**Protein content of human AsPC-1 pancreatic adenocarcinoma cells (rows 1–224 of 2470)**

AsPC-1 is a human pancreatic adenocarcinoma cell line established from malignant ascites. Cultured cells were lysed in urea buffer, and the proteins were digested with trypsin and measured without enrichment by label-free mass spectrometry.

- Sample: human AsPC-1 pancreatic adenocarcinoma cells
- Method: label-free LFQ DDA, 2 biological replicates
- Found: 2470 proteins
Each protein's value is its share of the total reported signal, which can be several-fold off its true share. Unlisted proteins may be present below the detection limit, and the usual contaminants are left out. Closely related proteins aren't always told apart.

1. KRT8 [P05787] | 6.1%
2. ACTB [P60709] | 4%
3. VIM [P08670] | 3.5%
4. KRT18 [P05783] | 2.2%
5. ANXA2/ANXA2P2 [P07355] | 2%
6. KRT19 [P08727] | 1.7%
7. PPIA [P62937] | 1.4%
8. PKM [P14618] | 1.4%
9. PLEC [Q15149] | 1.2%
10. H2AC14/H2AC12/H2AJ/… [Q99878] | 1.1%
11. FLNB [O75369] | 1.1%
12. EEF1A1/EEF1A1P5 [P68104] | 1.1%
13. H2BC9/H2BC18/H2BC13/… [Q93079] | 1.1%
14. GAPDH [P04406] | 1%
15. ENO1 [P06733] | 1%
16. AHNAK [Q09666] | 1%
17. TUBA1B [P68363] | 0.95%
18. TUBB4B [P68371] | 0.9%
19. HSPA8 [P11142] | 0.86%
20. LDHA [P00338] | 0.86%
21. S100A4 [P26447] | 0.85%
22. HSPD1 [P10809] | 0.82%
23. LMNA [P02545] | 0.82%
24. PGK1 [P00558] | 0.82%
25. ACTN4 [O43707] | 0.77%
26. YWHAZ [P63104] | 0.75%
27. MYH9 [P35579] | 0.72%
28. HSP90AA1 [P07900] | 0.68%
29. ALDOA [P04075] | 0.57%
30. PRDX1 [Q06830] | 0.57%
31. ANXA4 [P09525] | 0.56%
32. MDH2 [P40926] | 0.53%
33. PYGB [P11216] | 0.49%
34. PFN1 [P07737] | 0.49%
35. HNRNPA2B1 [P22626] | 0.45%
36. EEF2 [P13639] | 0.44%
37. HSPE1 [P61604] | 0.44%
38. TPI1 [P60174] | 0.41%
39. HSP90AB1 [P08238] | 0.4%
40. HSP90B1 [P14625] | 0.38%
41. CLTC [Q00610] | 0.38%
42. MVP [Q14764] | 0.38%
43. ATP5F1A [P25705] | 0.36%
44. TPM3 [P06753] | 0.35%
45. HSPA9 [P38646] | 0.35%
46. MYOF [Q9NZM1] | 0.34%
47. TMSB4X [P62328] | 0.33%
48. CFL1 [P23528] | 0.33%
49. H4C1 [P62805] | 0.33%
50. SLC25A5 [P05141] | 0.32%
51. ATP5F1B [P06576] | 0.32%
52. HNRNPK [P61978] | 0.32%
53. NCL [P19338] | 0.31%
54. HSPA5 [P11021] | 0.29%
55. CLIC1 [O00299] | 0.29%
56. TUFM [P49411] | 0.28%
57. HSPA1A [P08107] | 0.28%
58. VDAC1 [P21796] | 0.28%
59. DPYSL2 [Q16555] | 0.28%
60. CALM1 [E7EMB3] | 0.27%
61. HNRNPA1/HNRNPA1L2 [P09651] | 0.27%
62. EZR [P15311] | 0.26%
63. CSE1L [P55060] | 0.26%
64. TAGLN2 [P37802] | 0.25%
65. PDIA3 [P30101] | 0.25%
66. SPTBN1 [Q01082] | 0.24%
67. YWHAE [P62258] | 0.24%
68. SPTAN1 [Q13813] | 0.23%
69. GSTP1 [P09211] | 0.23%
70. P4HB [P07237] | 0.22%
71. FLNA [P21333] | 0.22%
72. TMSB10 [P63313] | 0.21%
73. HNRNPU [Q00839] | 0.21%
74. NME2 [P22392] | 0.21%
75. HSPB1 [P04792] | 0.21%
76. HNRNPC [P07910] | 0.21%
77. TKT [P29401] | 0.2%
78. S100A6 [P06703] | 0.2%
79. TXN [P10599] | 0.19%
80. TGM2 [P21980] | 0.18%
81. YWHAB [P31946] | 0.18%
82. NPM1 [P06748] | 0.18%
83. S100A11 [P31949] | 0.18%
84. EEF1G [P26641] | 0.18%
85. VCP [P55072] | 0.17%
86. ANXA1 [P04083] | 0.17%
87. PSAP [P07602] | 0.17%
88. EIF4A1 [P60842] | 0.17%
89. CAPG [P40121] | 0.16%
90. VCL [P18206] | 0.16%
91. VDAC2 [P45880] | 0.16%
92. MSN [P26038] | 0.16%
93. TALDO1 [P37837] | 0.16%
94. EEF1D [P29692] | 0.16%
95. PRDX3 [P30048] | 0.16%
96. S100A10 [P60903] | 0.15%
97. CTSB [P07858] | 0.15%
98. FSCN1 [Q16658] | 0.15%
99. PCBP1 [Q15365] | 0.15%
100. RPS3 [P23396] | 0.15%
101. RAN [P62826] | 0.15%
102. ALDH2 [P05091] | 0.15%
103. STMN1 [P16949] | 0.15%
104. TLN1 [Q9Y490] | 0.15%
105. EIF5A/EIF5AL1/EIF5A2 [P63241] | 0.15%
106. LRPPRC [P42704] | 0.14%
107. ANXA5 [P08758] | 0.14%
108. GDI2 [P50395] | 0.14%
109. RACK1 [P63244] | 0.14%
110. HNRNPA3 [P51991] | 0.14%
111. PRDX6 [P30041] | 0.14%
112. CAP1 [Q01518] | 0.14%
113. RPL4 [P36578] | 0.14%
114. MIF [P14174] | 0.14%
115. PA2G4 [Q9UQ80] | 0.14%
116. HNRNPM [P52272] | 0.14%
117. PDIA4 [P13667] | 0.14%
118. XRCC5 [P13010] | 0.14%
119. GLUD1/GLUD2 [P00367] | 0.13%
120. DSP [P15924] | 0.13%
121. PRKDC [P78527] | 0.13%
122. MYL6 [P60660] | 0.13%
123. PGAM1 [P18669] | 0.13%
124. IGFBP3 [P17936] | 0.13%
125. AHCY [P23526] | 0.13%
126. ANXA3 [P12429] | 0.13%
127. HMGB1 [P09429] | 0.13%
128. CDH17 [Q12864] | 0.13%
129. LGALS3 [P17931] | 0.13%
130. CALR [P27797] | 0.13%
131. ATIC [P31939] | 0.13%
132. SERPINB5 [P36952] | 0.13%
133. MYL12A/MYL12B [P19105] | 0.13%
134. HNRNPF [P52597] | 0.13%
135. HADHA [P40939] | 0.12%
136. GANAB [Q14697] | 0.12%
137. PTBP1 [P26599] | 0.12%
138. PRDX5 [P30044] | 0.12%
139. PFKP [Q01813] | 0.12%
140. XRCC6 [P12956] | 0.12%
141. CTTN [Q14247] | 0.12%
142. VIL1 [P09327] | 0.12%
143. ANXA11 [P50995] | 0.12%
144. DYNC1H1 [Q14204] | 0.12%
145. PPIB [P23284] | 0.12%
146. EPRS1 [P07814] | 0.12%
147. RPS8 [P62241] | 0.12%
148. CCT3 [P49368] | 0.12%
149. TUBB [P07437] | 0.11%
150. PABPC1 [P11940] | 0.11%
151. ALDH1A3 [P47895] | 0.11%
152. STIP1 [P31948] | 0.11%
153. CCT8 [P50990] | 0.11%
154. PARK7 [Q99497] | 0.11%
155. MDH1 [P40925] | 0.11%
156. UBA1 [P22314] | 0.11%
157. DDX39B [Q13838] | 0.11%
158. RPL6 [Q02878] | 0.11%
159. DHX9 [Q08211] | 0.11%
160. IQGAP1 [P46940] | 0.11%
161. RPLP2 [P05387] | 0.11%
162. HNRNPD [Q14103] | 0.11%
163. PEBP1 [P30086] | 0.1%
164. YWHAG [P61981] | 0.1%
165. RPL12 [P30050] | 0.1%
166. NONO [Q15233] | 0.1%
167. WDR1 [O75083] | 0.1%
168. RPS3A [P61247] | 0.099%
169. PLIN3 [O60664] | 0.099%
170. DDX5 [P17844] | 0.099%
171. PTMA [P06454] | 0.098%
172. RPSA [P08865] | 0.098%
173. CAPN1 [P07384] | 0.097%
174. LGALS1 [P09382] | 0.097%
175. NQO1 [P15559] | 0.096%
176. AKR1C1 [Q04828] | 0.096%
177. TCP1 [P17987] | 0.096%
178. RNH1 [P13489] | 0.096%
179. H2BC17/H2BC26/H2BC21/… [P23527] | 0.095%
180. CCT2 [P78371] | 0.095%
181. HNRNPL [P14866] | 0.094%
182. SOD1 [P00441] | 0.094%
183. RPL18 [Q07020] | 0.094%
184. LGALS4 [P56470] | 0.094%
185. PLS3 [P13797] | 0.092%
186. SRI [P30626] | 0.092%
187. ACTR3 [P61158] | 0.091%
188. SYNCRIP [O60506] | 0.091%
189. SFN [P31947] | 0.09%
190. PPA1 [Q15181] | 0.089%
191. CCT6A [P40227] | 0.089%
192. CCT7 [Q99832] | 0.089%
193. IDH1 [O75874] | 0.089%
194. RPS27A/UBA52/UBB/… [P62979] | 0.089%
195. RPL7 [P18124] | 0.088%
196. RPLP0/RPLP0P6 [P05388] | 0.088%
197. PGD [P52209] | 0.087%
198. HSPA4 [P34932] | 0.086%
199. RPS4X [P62701] | 0.086%
200. SLC25A3 [Q00325] | 0.085%
201. LMNB1 [P20700] | 0.085%
202. MTHFD1 [P11586] | 0.084%
203. YWHAQ [P27348] | 0.083%
204. PHB1 [P35232] | 0.083%
205. CCT5 [P48643] | 0.083%
206. PDLIM1 [O00151] | 0.082%
207. TRAP1 [Q12931] | 0.082%
208. SHMT2 [P34897] | 0.082%
209. AKR1C3 [P42330] | 0.082%
210. GSTO1 [P78417] | 0.081%
211. HNRNPH1 [P31943] | 0.081%
212. PTGES3 [Q15185] | 0.081%
213. ACADVL [P49748] | 0.081%
214. ATP1A1 [P05023] | 0.08%
215. SFPQ [P23246] | 0.079%
216. AHNAK2 [Q8IVF2] | 0.078%
217. VCAN [P13611] | 0.077%
218. GSR [P00390] | 0.076%
219. CD59 [P13987] | 0.076%
220. ECHS1 [P30084] | 0.076%
221. PDCD6IP [Q8WUM4] | 0.075%
222. ILF3 [Q12906] | 0.075%
223. KHSRP [Q92945] | 0.075%
224. ITGB1 [P05556] | 0.074%

The simple-epithelial keratins 8, 18 and 19 rank among the most abundant proteins alongside actin, consistent with the ductal epithelial character of pancreatic adenocarcinoma. Vimentin is also highly abundant, a mesenchymal intermediate filament often expressed in cultured carcinoma lines.